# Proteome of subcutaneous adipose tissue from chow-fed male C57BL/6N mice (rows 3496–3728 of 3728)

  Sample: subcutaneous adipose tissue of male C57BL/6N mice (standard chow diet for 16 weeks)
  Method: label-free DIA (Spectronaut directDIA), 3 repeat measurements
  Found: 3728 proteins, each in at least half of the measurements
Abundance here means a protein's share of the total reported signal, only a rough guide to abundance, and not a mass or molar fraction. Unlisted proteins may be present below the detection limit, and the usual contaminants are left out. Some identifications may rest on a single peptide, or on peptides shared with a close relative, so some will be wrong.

  Idua, Alpha-L-iduronidase [P48441]	4.9 ppm
  Stard5, StAR-related lipid transfer protein 5 [Q9EPQ7]	4.9 ppm
  Srr, Serine racemase [Q9QZX7]	4.9 ppm
  Eif4ebp1, Eukaryotic translation initiation factor 4E-binding protein 1 [Q60876]	4.9 ppm
  Fam98b, Protein FAM98B [Q80VD1]	4.8 ppm
  Dym, Dymeclin [Q8CHY3]	4.8 ppm
  Srp19, Signal recognition particle 19 kDa protein [Q9D7A6]	4.8 ppm
  Cyp20a1, Cytochrome P450 20A1 [Q8BKE6]	4.8 ppm
  Bpnt2, Golgi-resident adenosine 3',5'-bisphosphate 3'-phosphatase [Q80V26]	4.8 ppm
  Nfia, Nuclear factor 1 A-type [Q02780]	4.8 ppm
  Cetn1, Centrin-1 [P41209]	4.8 ppm
  Gulp1, PTB domain-containing engulfment adapter protein 1 [Q8K2A1]	4.8 ppm
  Mapk12, Mitogen-activated protein kinase 12 [O08911]	4.7 ppm
  Mlf2, Myeloid leukemia factor 2 [Q99KX1]	4.7 ppm
  Larp4b, La-related protein 4B [Q6A0A2]	4.7 ppm
  Pdpk1, 3-phosphoinositide-dependent protein kinase 1 [Q9Z2A0]	4.7 ppm
  Relch, RAB11-binding protein RELCH [Q148V7]	4.7 ppm
  Pnkp, Bifunctional polynucleotide phosphatase/kinase [Q9JLV6]	4.7 ppm
  Lysmd1, LysM and putative peptidoglycan-binding domain-containing protein 1 [Q9D0E3]	4.6 ppm
  C1s2, Complement C1s-1 subcomponent [Q8CFG8]	4.6 ppm
  Cdkn2aip, CDKN2A-interacting protein [Q8BI72]	4.6 ppm
  Ampd3, AMP deaminase 3 [O08739]	4.6 ppm
  Scamp2, Secretory carrier-associated membrane protein 2 [Q9ERN0]	4.6 ppm
  Gpatch11, G patch domain-containing protein 11 [Q3UFS4]	4.6 ppm
  Nudt18, 8-oxo-dGDP phosphatase NUDT18 [Q3U2V3]	4.6 ppm
  Myo1b, Unconventional myosin-Ib [P46735]	4.6 ppm
  Sestd1, SEC14 domain and spectrin repeat-containing protein 1 [Q80UK0]	4.5 ppm
  Cirbp, Cold-inducible RNA-binding protein [P60824]	4.5 ppm
  App, Amyloid-beta precursor protein [P12023]	4.5 ppm
  Abcc1, Multidrug resistance-associated protein 1 [O35379]	4.5 ppm
  Nosip, Nitric oxide synthase-interacting protein [Q9D6T0]	4.5 ppm
  Enpp3, Ectonucleotide pyrophosphatase/phosphodiesterase family member 3 [Q6DYE8]	4.5 ppm
  Rplp2, Large ribosomal subunit protein P2 [P99027]	4.5 ppm
  Sft2d2, Vesicle transport protein SFT2B [Q8VD57]	4.5 ppm
  Fam177a1, Protein FAM177A1 [Q8BR63]	4.5 ppm
  Vps26c, Vacuolar protein sorting-associated protein 26C [O35075]	4.4 ppm
  Gmppa, Mannose-1-phosphate guanylyltransferase regulatory subunit alpha [Q922H4]	4.4 ppm
  Lbr, Delta(14)-sterol reductase LBR [Q3U9G9]	4.4 ppm
  Kdsr, 3-ketodihydrosphingosine reductase [Q6GV12]	4.4 ppm
  Scyl2, SCY1-like protein 2 [Q8CFE4]	4.4 ppm
  Neu2, Sialidase-2 [Q9JMH3]	4.4 ppm
  Pnpt1, Polyribonucleotide nucleotidyltransferase 1, mitochondrial [Q8K1R3]	4.3 ppm
  Wdr48, WD repeat-containing protein 48 [Q8BH57]	4.3 ppm
  Ncor1, Nuclear receptor corepressor 1 [Q60974]	4.3 ppm
  Syf2, Pre-mRNA-splicing factor SYF2 [Q9D198]	4.3 ppm
  Coq7, NADPH-dependent 3-demethoxyubiquinone 3-hydroxylase, mitochondrial [P97478]	4.3 ppm
  Cbl, E3 ubiquitin-protein ligase CBL [P22682]	4.3 ppm
  Nrp1, Neuropilin-1 [P97333]	4.3 ppm
  Smcr8, Guanine nucleotide exchange protein SMCR8 [Q3UMB5]	4.3 ppm
  Kdm3b, Lysine-specific demethylase 3B [Q6ZPY7]	4.2 ppm
  Cyp2d11, Cytochrome P450 2D11 [P24457]	4.2 ppm
  Nubp1, Cytosolic Fe-S cluster assembly factor NUBP1 [Q9R060]	4.2 ppm
  Galc, Galactocerebrosidase [P54818]	4.2 ppm
  Pwp1, Periodic tryptophan protein 1 homolog [Q99LL5]	4.2 ppm
  Irak4, Interleukin-1 receptor-associated kinase 4 [Q8R4K2]	4.2 ppm
  Ranbp2, E3 SUMO-protein ligase RanBP2 [Q9ERU9]	4.1 ppm
  Ndufaf1, Complex I intermediate-associated protein 30, mitochondrial [Q9CWX2]	4.1 ppm
  Iglc2, Ig lambda-2 chain C region [P01844]	4.1 ppm
  Stambp, STAM-binding protein [Q9CQ26]	4.1 ppm
  Rabepk, Rab9 effector protein with kelch motifs [Q8VCH5]	4 ppm
  Atxn2, Ataxin-2 [O70305]	4 ppm
  Gsk3b, Glycogen synthase kinase-3 beta [Q9WV60]	4 ppm
  Snap23, Synaptosomal-associated protein 23 [O09044]	4 ppm
  Cyp3a11, Cytochrome P450 3A11 [Q64459]	4 ppm
  Akt1s1, Proline-rich AKT1 substrate 1 [Q9D1F4]	4 ppm
  Sil1, Nucleotide exchange factor SIL1 [Q9EPK6]	4 ppm
  Thbs2, Thrombospondin-2 [Q03350]	3.9 ppm
  Ndufs6, NADH dehydrogenase [ubiquinone] iron-sulfur protein 6, mitochondrial [P52503]	3.9 ppm
  Rraga, Ras-related GTP-binding protein A [Q80X95]	3.9 ppm
  Stam2, Signal transducing adapter molecule 2 [O88811]	3.9 ppm
  Begain, Brain-enriched guanylate kinase-associated protein [Q68EF6]	3.9 ppm
  Mrpl4, Large ribosomal subunit protein uL4m [Q9DCU6]	3.9 ppm
  Bcas3, BCAS3 microtubule associated cell migration factor [Q8CCN5]	3.9 ppm
  Sik2, Serine/threonine-protein kinase SIK2 [Q8CFH6]	3.9 ppm
  Aak1, AP2-associated protein kinase 1 [Q3UHJ0]	3.8 ppm
  P01819, Ig heavy chain V region MOPC 141	3.8 ppm
  Ormdl3, ORM1-like protein 3 [Q9CPZ6]	3.8 ppm
  Maf1, Repressor of RNA polymerase III transcription MAF1 homolog [Q9D0U6]	3.8 ppm
  Bicd2, Protein bicaudal D homolog 2 [Q921C5]	3.8 ppm
  Exoc6b, Exocyst complex component 6B [A6H5Z3]	3.8 ppm
  Luc7l3, Luc7-like protein 3 [Q5SUF2]	3.8 ppm
  Poldip3, Polymerase delta-interacting protein 3 [Q8BG81]	3.8 ppm
  Cyp27a1, Sterol 26-hydroxylase, mitochondrial [Q9DBG1]	3.8 ppm
  Phf11, PHD finger protein 11 [A6H5X4]	3.8 ppm
  Kynu, Kynureninase [Q9CXF0]	3.8 ppm
  Ube2g1, Ubiquitin-conjugating enzyme E2 G1 [P62254]	3.7 ppm
  Vti1a, Vesicle transport through interaction with t-SNAREs homolog 1A [O89116]	3.7 ppm
  Adcy5, Adenylate cyclase type 5 [P84309]	3.7 ppm
  Bin2, Bridging integrator 2 [D3Z6Q9]	3.7 ppm
  Nme3, Nucleoside diphosphate kinase 3 [Q9WV85]	3.7 ppm
  Myo1e, Unconventional myosin-Ie [E9Q634]	3.7 ppm
  Mpp2, MAGUK p55 subfamily member 2 [Q9WV34]	3.7 ppm
  Top2b, DNA topoisomerase 2-beta [Q64511]	3.7 ppm
  Ccdc93, Coiled-coil domain-containing protein 93 [Q7TQK5]	3.6 ppm
  Msto1, Protein misato homolog 1 [Q2YDW2]	3.6 ppm
  Scamp1, Secretory carrier-associated membrane protein 1 [Q8K021]	3.6 ppm
  Gorasp1, Golgi reassembly-stacking protein 1 [Q91X51]	3.6 ppm
  Glb1l2, Beta-galactosidase-1-like protein 2 [Q3UPY5]	3.6 ppm
  Snx18, Sorting nexin-18 [Q91ZR2]	3.5 ppm
  Pm20d1, N-fatty-acyl-amino acid synthase/hydrolase PM20D1 [Q8C165]	3.5 ppm
  Odr4, Protein odr-4 homolog [Q4PJX1]	3.5 ppm
  Keap1, Kelch-like ECH-associated protein 1 [Q9Z2X8]	3.5 ppm
  Mrpl53, Large ribosomal subunit protein mL53 [Q9D1H8]	3.5 ppm
  Praf2, PRA1 family protein 2 [Q9JIG8]	3.5 ppm
  Acsm3, Acyl-coenzyme A synthetase ACSM3, mitochondrial [Q3UNX5]	3.5 ppm
  Ca6, Carbonic anhydrase 6 [P18761]	3.4 ppm
  Atxn3, Ataxin-3 [Q9CVD2]	3.4 ppm
  Rbfox2, RNA binding protein fox-1 homolog 2 [Q8BP71]	3.4 ppm
  Gtf2i, General transcription factor II-I [Q9ESZ8]	3.4 ppm
  Sf3a2, Splicing factor 3A subunit 2 [Q62203]	3.4 ppm
  Lonp2, Lon protease homolog 2, peroxisomal [Q9DBN5]	3.4 ppm
  Mia2, Melanoma inhibitory activity protein 2 [Q91ZV0]	3.4 ppm
  Rrm2b, Ribonucleoside-diphosphate reductase subunit M2 B [Q6PEE3]	3.4 ppm
  Srp9, Signal recognition particle 9 kDa protein [P49962]	3.3 ppm
  Lzic, Protein LZIC [Q8K3C3]	3.3 ppm
  Evl, Ena/VASP-like protein [P70429]	3.3 ppm
  Smim1, Small integral membrane protein 1 [P0C8K7]	3.2 ppm
  Grb14, Growth factor receptor-bound protein 14 [Q9JLM9]	3.2 ppm
  Lacc1, Purine nucleoside phosphorylase LACC1 [Q8BZT9]	3.2 ppm
  Adap2, Arf-GAP with dual PH domain-containing protein 2 [Q8R2V5]	3.2 ppm
  Pcm1, Pericentriolar material 1 protein [Q9R0L6]	3.2 ppm
  Clptm1, Putative lipid scramblase CLPTM1 [Q8VBZ3]	3.2 ppm
  Adgrg1, Adhesion G-protein coupled receptor G1 [Q8K209]	3.2 ppm
  Acsl4, Long-chain-fatty-acid--CoA ligase 4 [Q9QUJ7]	3.2 ppm
  Stag1, Cohesin subunit SA-1 [Q9D3E6]	3.1 ppm
  Spcs1, Signal peptidase complex subunit 1 [Q9D958]	3.1 ppm
  Dph2, 2-(3-amino-3-carboxypropyl)histidine synthase subunit 2 [Q9CR25]	3.1 ppm
  Sec63, Translocation protein SEC63 homolog [Q8VHE0]	3.1 ppm
  Tab3, TGF-beta-activated kinase 1 and MAP3K7-binding protein 3 [Q571K4]	3.1 ppm
  Wdr13, WD repeat-containing protein 13 [Q91V09]	3.1 ppm
  Mlst8, Target of rapamycin complex subunit LST8 [Q9DCJ1]	3 ppm
  Mtres1, Mitochondrial transcription rescue factor 1 [Q9CQF4]	3 ppm
  Kif21a, Kinesin-like protein KIF21A [Q9QXL2]	3 ppm
  Slc25a31, ADP/ATP translocase 4 [Q3V132]	3 ppm
  Ndufb7, NADH dehydrogenase [ubiquinone] 1 beta subcomplex subunit 7 [Q9CR61]	3 ppm
  Serpina7, Thyroxine-binding globulin [P61939]	3 ppm
  Slc7a6os, Probable RNA polymerase II nuclear localization protein SLC7A6OS [Q7TPE5]	2.9 ppm
  Tradd, Tumor necrosis factor receptor type 1-associated DEATH domain protein [Q3U0V2]	2.9 ppm
  Prpsap1, Phosphoribosyl pyrophosphate synthase-associated protein 1 [Q9D0M1]	2.8 ppm
  FAM120A, Constitutive coactivator of PPAR-gamma-like protein 1 [Q6A0A9]	2.8 ppm
  Cbfb, Core-binding factor subunit beta [Q08024]	2.8 ppm
  Zpr1, Zinc finger protein ZPR1 [Q62384]	2.8 ppm
  Pfkfb1, 6-phosphofructo-2-kinase/fructose-2,6-bisphosphatase 1 [P70266]	2.7 ppm
  Ccdc80, Coiled-coil domain-containing protein 80 [Q8R2G6]	2.7 ppm
  Ppp2r2c, Serine/threonine-protein phosphatase 2A 55 kDa regulatory subunit B gamma isoform [Q8BG02]	2.7 ppm
  Svep1, Sushi, von Willebrand factor type A, EGF and pentraxin domain-containing protein 1 [A2AVA0]	2.7 ppm
  Rgcc, Regulator of cell cycle RGCC [Q9DBX1]	2.7 ppm
  Pdha2, Pyruvate dehydrogenase E1 component subunit alpha, testis-specific form, mitochondrial [P35487]	2.7 ppm
  Sars2, Serine--tRNA ligase, mitochondrial [Q9JJL8]	2.6 ppm
  Ssu72, RNA polymerase II subunit A C-terminal domain phosphatase SSU72 [Q9CY97]	2.6 ppm
  Coa3, Cytochrome c oxidase assembly factor 3 homolog, mitochondrial [Q9D2R6]	2.6 ppm
  Eif1b, Eukaryotic translation initiation factor 1b [Q9CXU9]	2.6 ppm
  Ube4b, Ubiquitin conjugation factor E4 B [Q9ES00]	2.5 ppm
  Cox7b, Cytochrome c oxidase subunit 7B, mitochondrial [P56393]	2.5 ppm
  Numb, Protein numb homolog [Q9QZS3]	2.5 ppm
  Pex19, Peroxisomal biogenesis factor 19 [Q8VCI5]	2.5 ppm
  Cdc42bpa, Serine/threonine-protein kinase MRCK alpha [Q3UU96]	2.4 ppm
  Cttnbp2nl, CTTNBP2 N-terminal-like protein [Q99LJ0]	2.4 ppm
  Cd82, CD82 antigen [P40237]	2.4 ppm
  Irs1, Insulin receptor substrate 1 [P35569]	2.4 ppm
  Numbl, Numb-like protein [O08919]	2.4 ppm
  Tnrc6b, Trinucleotide repeat-containing gene 6B protein [Q8BKI2]	2.3 ppm
  Trim47, E3 ubiquitin-protein ligase TRIM47 [Q8C0E3]	2.3 ppm
  Kirrel1, Kin of IRRE-like protein 1 [Q80W68]	2.3 ppm
  Sh2b1, SH2B adapter protein 1 [Q91ZM2]	2.3 ppm
  Dus3l, tRNA-dihydrouridine(47) synthase [NAD(P)(+)]-like [Q91XI1]	2.2 ppm
  Sidt2, SID1 transmembrane family member 2 [Q8CIF6]	2.2 ppm
  Neo1, Neogenin [P97798]	2.2 ppm
  Tmt1b, Thiol S-methyltransferase TMT1B [Q9DD20]	2.2 ppm
  Ltbp3, Latent-transforming growth factor beta-binding protein 3 [Q61810]	2.2 ppm
  Dtnbp1, Dysbindin [Q91WZ8]	2.2 ppm
  L2hgdh, L-2-hydroxyglutarate dehydrogenase, mitochondrial [Q91YP0]	2.2 ppm
  Bccip, BRCA2 and CDKN1A-interacting protein [Q9CWI3]	2.2 ppm
  Icam1, Intercellular adhesion molecule 1 [P13597]	2.2 ppm
  Aaas, Aladin [P58742]	2.2 ppm
  Stx18, Syntaxin-18 [Q8VDS8]	2.2 ppm
  Marcksl1, MARCKS-related protein [P28667]	2.1 ppm
  Skic2, Superkiller complex protein 2 [Q6NZR5]	2.1 ppm
  Ltbp1, Latent-transforming growth factor beta-binding protein 1 [Q8CG19]	2.1 ppm
  Myzap, Myocardial zonula adherens protein [Q3UIJ9]	2 ppm
  Rnf213, E3 ubiquitin-protein ligase RNF213 [E9Q555]	2 ppm
  Bsdc1, BSD domain-containing protein 1 [Q80Y55]	2 ppm
  Smad4, Mothers against decapentaplegic homolog 4 [P97471]	2 ppm
  Slc12a4, Solute carrier family 12 member 4 [Q9JIS8]	2 ppm
  Anapc4, Anaphase-promoting complex subunit 4 [Q91W96]	2 ppm
  Ddx21, Nucleolar RNA helicase 2 [Q9JIK5]	2 ppm
  Sf3b5, Splicing factor 3B subunit 5 [Q923D4]	1.9 ppm
  Vasn, Vasorin [Q9CZT5]	1.9 ppm
  Fto, Alpha-ketoglutarate-dependent dioxygenase FTO [Q8BGW1]	1.9 ppm
  Plbd1, Phospholipase B-like 1 [Q8VCI0]	1.9 ppm
  Ksr1, Kinase suppressor of Ras 1 [Q61097]	1.9 ppm
  Smoc2, SPARC-related modular calcium-binding protein 2 [Q8CD91]	1.8 ppm
  Eif2ak2, Interferon-induced, double-stranded RNA-activated protein kinase [Q03963]	1.8 ppm
  Exosc1, Exosome complex component CSL4 [Q9DAA6]	1.8 ppm
  Pkp2, Plakophilin-2 [Q9CQ73]	1.7 ppm
  Adamtsl4, ADAMTS-like protein 4 [Q80T21]	1.7 ppm
  Esrp2, Epithelial splicing regulatory protein 2 [Q8K0G8]	1.7 ppm
  Sfn, 14-3-3 protein sigma [O70456]	1.7 ppm
  Syne2, Nesprin-2 [Q6ZWQ0]	1.7 ppm
  C9orf72, Guanine nucleotide exchange factor C9orf72 homolog [Q6DFW0]	1.6 ppm
  Stx16, Syntaxin-16 [Q8BVI5]	1.6 ppm
  Rbm42, RNA-binding protein 42 [Q91V81]	1.5 ppm
  Nckipsd, NCK-interacting protein with SH3 domain [Q9ESJ4]	1.5 ppm
  Birc6, Dual E2 ubiquitin-conjugating enzyme/E3 ubiquitin-protein ligase BIRC6 [O88738]	1.5 ppm
  Pi4k2a, Phosphatidylinositol 4-kinase type 2-alpha [Q2TBE6]	1.5 ppm
  Brap, BRCA1-associated protein [Q99MP8]	1.5 ppm
  Mff, Mitochondrial fission factor [Q6PCP5]	1.4 ppm
  Eefsec, Selenocysteine-specific elongation factor [Q9JHW4]	1.4 ppm
  Ncam1, Neural cell adhesion molecule 1 [P13595]	1.4 ppm
  Selenow, Selenoprotein W [P63300]	1.3 ppm
  Rgs7bp, Regulator of G-protein signaling 7-binding protein [Q8BQP9]	1.3 ppm
  Nhej1, Non-homologous end-joining factor 1 [Q3KNJ2]	1.3 ppm
  Pnisr, Arginine/serine-rich protein PNISR [A2AJT4]	1.2 ppm
  Trex1, Three-prime repair exonuclease 1 [Q91XB0]	1.2 ppm
  Zc3h11a, Zinc finger CCCH domain-containing protein 11A [Q6NZF1]	1.2 ppm
  Rcor3, REST corepressor 3 [Q6PGA0]	1.2 ppm
  Galnt2, Polypeptide N-acetylgalactosaminyltransferase 2 [Q6PB93]	1.2 ppm
  Tmbim6, Bax inhibitor 1 [Q9D2C7]	1.2 ppm
  Gpc4, Glypican-4 [P51655]	1.2 ppm
  Dhfr, Dihydrofolate reductase [P00375]	1.2 ppm
  Toe1, Target of EGR1 protein 1 [Q9D2E2]	1.2 ppm
  H3c1, Histone H3.1 [P68433]	1.1 ppm
  Nmt2, Glycylpeptide N-tetradecanoyltransferase 2 [O70311]	1.1 ppm
  Caskin2, Caskin-2 [Q8VHK1]	1 ppm
  Slc9a6, Sodium/hydrogen exchanger 6 [A1L3P4]	0.94 ppm
  Hsd17b7, 3-keto-steroid reductase/17-beta-hydroxysteroid dehydrogenase 7 [O88736]	0.87 ppm
  Eif2d, Eukaryotic translation initiation factor 2D [Q61211]	0.87 ppm
  Zfp36l2, mRNA decay activator protein ZFP36L2 [P23949]	0.85 ppm
  Nubpl, Iron-sulfur cluster transfer protein NUBPL [Q9CWD8]	0.76 ppm
  Hax1, HCLS1-associated protein X-1 [O35387]	0.63 ppm
  Ehbp1, EH domain-binding protein 1 [Q69ZW3]	0.61 ppm
  Csrp3, Cysteine and glycine-rich protein 3 [P50462]	0.31 ppm
  Tdrd3, Tudor domain-containing protein 3 [Q91W18]	0.3 ppm